Title: UvrABC system protein C (uvrC) in Pseudomonas aeruginosa [Q9I0Q1]

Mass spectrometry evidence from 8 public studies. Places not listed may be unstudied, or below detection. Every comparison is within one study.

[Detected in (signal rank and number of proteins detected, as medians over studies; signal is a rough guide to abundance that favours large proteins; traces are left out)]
cultured cells  #1800 of 3000 (6 studies, 670 to 2200)
cultured cells (Pseudomonas aeruginosa with Pseudomonas phage phiKZ)  #2000 of 3000 (2 studies, 1800 to 2300)

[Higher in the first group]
Pseudomonas aeruginosa PA14 liquid cultures | 10 h vs 1 h of growth | 1.5x (n=4)